# Denr, Density-regulated protein, Mus musculus (entries 1 to 169 of 339)

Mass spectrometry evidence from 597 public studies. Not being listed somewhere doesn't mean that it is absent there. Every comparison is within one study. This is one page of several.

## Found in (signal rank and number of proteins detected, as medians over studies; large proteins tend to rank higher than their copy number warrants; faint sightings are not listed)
- BMA3.1A7 cells | rank 600 of 5500 (1 study)
- mast cells | rank 800 of 6600 (1 study)
- inhibitory forebrain neurons | rank 630 of 3800 (1 study)
- BV-2 cells | rank 850 of 6100 (4 studies, 760 to 880)
- cultured microglia | rank 1100 of 7000 (1 study)
- small cell lung cancer cells | rank 1000 of 5700 (1 study)
- lung adenocarcinoma cells | rank 1100 of 5500 (1 study)
- right ventricle | rank 980 of 4800 (4 studies, 590 to 1500)
- gastrocnemius muscle | rank 850 of 3400 (4 studies, 540 to 1200)
- tenocytes | rank 1200 of 6200 (1 study)
- microglia | rank 1200 of 6100 (8 studies, middle half 960 to 1600)
- RAW264.7 cells (Mus musculus with Streptococcus suis) | rank 790 of 2800 (1 study)
- Paneth cells (Mus musculus with Salmonella enterica) | rank 1000 of 4600 (1 study)
- RAW264.7 cells | rank 1100 of 4900 (5 studies, 880 to 1600)
- kidney glomerulus | rank 1500 of 8800 (1 study)
- lung fibroblasts | rank 1400 of 7100 (1 study)
- embryo head | rank 1500 of 7400 (1 study)
- pancreas | rank 1500 of 7000 (3 studies, 950 to 1700)
- intestine | rank 1500 of 7800 (2 studies, 1200 to 1900)
- Paneth cells | rank 1200 of 4600 (1 study)
- CD4+ T cells | rank 1500 of 7100 (7 studies, 1100 to 3200)
- soleus muscle | rank 1200 of 4500 (6 studies, 840 to 1500)
- olfactory bulb | rank 1300 of 5200 (2 studies, 800 to 1800)
- pancreatic epithelial cells | rank 1300 of 5400 (1 study)
- neuroblastoma tumor | rank 1700 of 8200 (2 studies, 1600 to 1800)
- left atrium | rank 1300 of 5300 (2 studies, 980 to 1700)
- MEF cells | rank 1300 of 5100 (1 study)
- extensor digitorum longus muscle | rank 1100 of 3400 (2 studies, 990 to 1200)
- peripheral nerve | rank 1000 of 2900 (1 study)
- splenic red pulp macrophages | rank 1500 of 6400 (1 study)
- quadriceps muscle | rank 1100 of 3100 (3 studies, 310 to 1100)
- CD8+ T cells | rank 1600 of 6700 (12 studies, middle half 1200 to 2000)
- cortex | rank 1200 of 4200 (3 studies, 1200 to 2400)
- blood progenitor cells | rank 1700 of 8300 (1 study)
- skin fibroblasts | rank 1400 of 5400 (1 study)
- muscle-tendon junction | rank 1100 of 3400 (1 study)
- embryonic cerebral cortex | rank 1500 of 6200 (2 studies, 1400 to 1700)
- calvarial osteoblasts | rank 1400 of 4800 (1 study)
- mammary tumor cells | rank 1000 of 2700 (1 study)
- bone marrow-derived macrophages | rank 1600 of 6100 (9 studies, middle half 1500 to 2300)
- pancreatic cancer organoids | rank 1400 of 5100 (1 study)
- bone marrow-derived dendritic cells | rank 1100 of 3200 (1 study)
- diaphragm | rank 1600 of 6100 (1 study)
- lens fiber cells | rank 980 of 2300 (1 study)
- gonadal adipose tissue | rank 1600 of 6400 (1 study)
- right atrium | rank 1500 of 5500 (2 studies, 1200 to 1800)
- LM3 cells | rank 1600 of 5800 (1 study)
- natural killer cells | rank 1400 of 4600 (2 studies, 1300 to 1500)
- cancer-associated fibroblasts | rank 1500 of 5500 (1 study)
- C2C12 myotubes | rank 1300 of 3600 (3 studies, 960 to 1600)
- hypothalamus | rank 1600 of 6200 (6 studies, 840 to 2400)
- pancreatic cancer cells | rank 1800 of 7100 (1 study)
- C2C12 cells | rank 1600 of 6100 (2 studies, 1500 to 1800)
- T cells | rank 1600 of 6100 (3 studies, 1500 to 2400)
- leukemia stem cells | rank 1600 of 6100 (2 studies, 1300 to 2000)
- RIL-175 cells | rank 920 of 1900 (1 study)
- renal proximal tubule cells | rank 960 of 2000 (1 study)
- marginal zone B cells | rank 1500 of 4900 (1 study)
- splenic marginal zone B cells | rank 1500 of 4900 (1 study)
- induced regulatory T cells | rank 1300 of 3800 (1 study)
- muscle stem cells | rank 1600 of 5900 (2 studies, 1600 to 1700)
- B cells | rank 1700 of 6000 (3 studies, 1300 to 4700)
- peritoneal macrophages | rank 1800 of 6800 (1 study)
- IMG microglial cells | rank 1900 of 7700 (2 studies, 1500 to 2300)
- J774A.1 cells | rank 1700 of 5900 (1 study)
- skin | rank 1600 of 5500 (2 studies)
- colon | rank 1700 of 6100 (6 studies, 530 to 3100)
- left ventricle | rank 1500 of 4900 (4 studies, 710 to 1700)
- blood basophils | rank 1300 of 3700 (1 study)
- paw skin | rank 1800 of 6900 (2 studies, 1700 to 2000)
- cytotoxic T cells | rank 1800 of 6600 (5 studies, 1400 to 2100)
- naive CD8+ T cells | rank 1500 of 4700 (2 studies, 1400 to 1700)
- AML12 cells | rank 1700 of 5800 (2 studies, 1300 to 2100)
- sciatic nerve | rank 1700 of 5500 (6 studies, 1300 to 1900)
- cerebellum | rank 1700 of 5700 (8 studies, middle half 950 to 2200)
- hematopoietic progenitor cells | rank 1900 of 6600 (1 study)
- embryonic stem cells | rank 1700 of 5200 (21 studies, middle half 1300 to 2400)
- pancreatic islets | rank 1800 of 5900 (5 studies, 1000 to 2900)
- frontal cortex | rank 1700 of 5400 (2 studies, 820 to 2600)
- embryonic fibroblasts | rank 1800 of 5900 (22 studies, middle half 1600 to 1900)
- morula | rank 1600 of 4300 (2 studies, 1500 to 1600)
- Hoxb8-derived macrophages | rank 1700 of 5100 (2 studies, 1500 to 1900)
- muscle | rank 1400 of 3500 (1 study)
- head | rank 1800 of 5800 (1 study)
- Pfa1 cells | rank 1500 of 4100 (1 study)
- cortical neurons | rank 1700 of 5200 (8 studies, middle half 1000 to 2500)
- oocytes | rank 1500 of 3700 (3 studies, 730 to 2200)
- γδT17 cells | rank 1900 of 6100 (1 study)
- Neuro-2a cells | rank 2000 of 6900 (3 studies, 1700 to 2600)
- podocytes | rank 2100 of 7400 (1 study)
- dorsal root ganglion | rank 2200 of 7900 (3 studies)
- visceral adipose tissue | rank 2000 of 6300 (2 studies, 810 to 3100)
- liver | rank 1800 of 5100 (73 studies, middle half 1500 to 2000)
- cardiac endothelial cells | rank 1100 of 2100 (1 study)
- MPC3 cells | rank 1300 of 2500 (1 study)
- pluripotent stem cells | rank 2100 of 7000 (1 study)
- adipose tissue | rank 2000 of 6500 (1 study)
- cerebral cortex | rank 2000 of 6300 (11 studies, middle half 1600 to 2900)
- LLC cells | rank 1800 of 5500 (1 study)
- reticulocytes | rank 1100 of 2000 (1 study)
- forebrain excitatory neurons | rank 1700 of 4700 (1 study)
- thoracic aorta | rank 2200 of 7900 (1 study)
- fibroblasts | rank 2000 of 6400 (2 studies, 2000 to 2100)
- C2C12 myoblasts | rank 1000 of 1700 (1 study)
- retinal progenitor cells | rank 1700 of 4700 (1 study)
- primary hepatocytes | rank 1800 of 4900 (2 studies, 1500 to 2100)
- circle of Willis | rank 1600 of 4000 (1 study)
- oocytes and preimplantation embryos | rank 1300 of 2600 (1 study)
- submandibular gland | rank 1600 of 3900 (1 study)
- NIH-3T3 cells | rank 1800 of 4900 (7 studies, 1100 to 2300)
- forebrain | rank 2200 of 7600 (1 study)
- flexor digitorum brevis muscle | rank 1100 of 1700 (1 study)
- preMegE bone marrow progenitors | rank 1700 of 4200 (1 study)
- preCFU-E bone marrow progenitors | rank 1700 of 4400 (1 study)
- brain | rank 1900 of 5400 (39 studies, middle half 1500 to 2200)
- Hoxb8 progenitor cells | rank 1800 of 4800 (1 study)
- jejunum | rank 2100 of 6700 (2 studies, 1900 to 2400)
- brainstem | rank 1800 of 5000 (2 studies, 1500 to 2200)
- GT1-7 cells | rank 1600 of 3700 (1 study)
- intestinal crypts | rank 1700 of 4100 (1 study)
- CGR8 cells | rank 2000 of 6000 (1 study)
- subcutaneous white adipose tissue | rank 2100 of 6100 (3 studies, 1500 to 2400)
- cortical GFP-negative cells | rank 1700 of 3900 (2 studies, 1600 to 1700)
- posterior presomitic mesoderm | rank 2300 of 7400 (1 study)
- prefrontal cortex | rank 2000 of 5600 (4 studies, 1800 to 2500)
- lymph node T cells | rank 2200 of 7000 (1 study)
- blood myeloid cells | rank 2100 of 6000 (1 study)
- skeletal muscle | rank 1600 of 3700 (12 studies, middle half 1300 to 1700)
- ventral tegmental area | rank 1500 of 3200 (1 study)
- spinal cord | rank 1600 of 3400 (4 studies, 970 to 1800)
- liver sinusoidal endothelial cells | rank 2200 of 6500 (1 study)
- heart | rank 1700 of 4100 (23 studies, middle half 1400 to 2000)
- neural retina | rank 2000 of 5300 (1 study)
- hippocampus | rank 1900 of 4900 (30 studies, middle half 1400 to 2400)
- brain endothelial cells | rank 1900 of 4900 (4 studies, 1000 to 2300)
- cortical neurons (Mus musculus with West Nile virus) | rank 1900 of 4800 (1 study)
- MII oocytes | rank 1800 of 4200 (2 studies, 1700 to 1900)
- iKras PDAC cells | rank 2000 of 5100 (1 study)
- granulosa cells | rank 1600 of 3200 (1 study)
- immortalized bone marrow-derived macrophages | rank 1800 of 4400 (3 studies, 1000 to 2100)
- femur | rank 2200 of 6200 (1 study)
- Hoxb8-FL cells | rank 1400 of 2600 (1 study)
- heart left ventricle | rank 1800 of 4200 (5 studies, 1500 to 3600)
- KPK cells | rank 1700 of 3700 (1 study)
- CLU177 cells | rank 1800 of 4100 (1 study)
- pelvis | rank 2200 of 6100 (1 study)
- spleen | rank 2500 of 7800 (8 studies, middle half 1900 to 3100)
- tibialis anterior muscle | rank 1500 of 2800 (1 study)
- gastruloids | rank 2000 of 5000 (1 study)
- N9 microglia | rank 2300 of 6300 (1 study)
- neocortex | rank 2100 of 5100 (1 study)
- bEnd.3 cells | rank 2100 of 5300 (2 studies, 2100 to 2200)
- cardiac outflow tract | rank 2300 of 6200 (1 study)
- B16-F10 cells | rank 2500 of 7400 (1 study)
- bone marrow pro/pre-B cells | rank 1900 of 4200 (1 study)
- somites | rank 2500 of 7500 (1 study)
- bone marrow | rank 2600 of 7600 (2 studies, 2500 to 2700)
- testis | rank 2400 of 6600 (6 studies, 1300 to 3300)
- KP-1 cells | rank 1800 of 3600 (1 study)
- brown adipose tissue | rank 2200 of 5600 (6 studies, 1800 to 3200)
- activated B cells | rank 2600 of 7800 (2 studies, 2100 to 3100)
- NCU10K cells | rank 1800 of 3600 (1 study)
- hepatocytes | rank 2200 of 5300 (4 studies, 840 to 4700)
- lens | rank 1700 of 3100 (2 studies, 1500 to 1800)
- gonadal white adipocytes | rank 2600 of 7600 (1 study)
- spinal cord macrophages | rank 2700 of 8400 (1 study)
- saliva | rank 1600 of 2700 (1 study)
- neural stem cells | rank 1900 of 4000 (3 studies, 1600 to 2500)
- hippocampal neurons | rank 2600 of 7300 (2 studies, 2200 to 3000)